CALM1, Calmodulin in Zea mays

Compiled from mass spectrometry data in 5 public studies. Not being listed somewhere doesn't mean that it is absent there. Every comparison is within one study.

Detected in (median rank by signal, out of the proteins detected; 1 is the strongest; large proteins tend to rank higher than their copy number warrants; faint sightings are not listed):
• root (Zea mays with Herbaspirillum seropedicae) [rank 55 of 1000 (1 study)]
• leaf [rank 400 of 1200 (1 study)]

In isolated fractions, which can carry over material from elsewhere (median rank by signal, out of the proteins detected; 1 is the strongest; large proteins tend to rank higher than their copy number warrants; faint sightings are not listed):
• root, soluble fraction [rank 38 of 1100 (1 study)]
• root apoplast, apoplastic fluid [rank 130 of 1200 (1 study)]
• leaf, depleted of abundant proteins [rank 490 of 2100 (1 study)]

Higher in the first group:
• roots of maize seedlings (var. Dekalb 7815) grown in CaCl2 solution; Herbaspirillum seropedicae HRC54 inoculation vs uninoculated: 2.8x (n=3)